**LOC_Os12g01500 Os12g0105700 protein in Oryza sativa**

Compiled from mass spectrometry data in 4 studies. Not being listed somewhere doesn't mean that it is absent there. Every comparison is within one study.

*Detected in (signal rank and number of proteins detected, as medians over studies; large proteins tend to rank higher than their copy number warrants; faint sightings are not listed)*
  leaf (Oryza sativa with Magnaporthe oryzae)  no. 1100 of 2300 (1 study)
  anther  no. 1000 of 1700 (1 study)
  shoot (Oryza sativa with Rhizoctonia solani)  no. 2800 of 4300 (1 study)
  leaf  no. 2900 of 4500 (2 studies, 1700 to 4100)
  shoot  no. 2800 of 4300 (1 study)